**PG 18:1_16:1**

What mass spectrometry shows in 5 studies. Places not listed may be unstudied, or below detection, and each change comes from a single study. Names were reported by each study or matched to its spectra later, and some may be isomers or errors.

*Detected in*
- U2OS cells (Homo sapiens)  1 study
- liver (Macaca fascicularis)  1 study
- blood serum (Macaca fascicularis)  1 study
- hepatic portal vein serum (Macaca fascicularis)  1 study
- blood serum (Mus musculus)  1 study
- liver (Mus musculus)  1 study

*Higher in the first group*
- high-fat diet vs chow diet, both with plain water, in serum of adult male C57BL/6 mice: 2× (n=11)
- chronic 10% CCl4 vs olive oil control, in liver of adult male mice: 1.8× (n=6)

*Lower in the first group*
- esophageal adenocarcinoma vs healthy normal esophagus, in esophageal biopsy tissue from patients: 1.9× (n=10)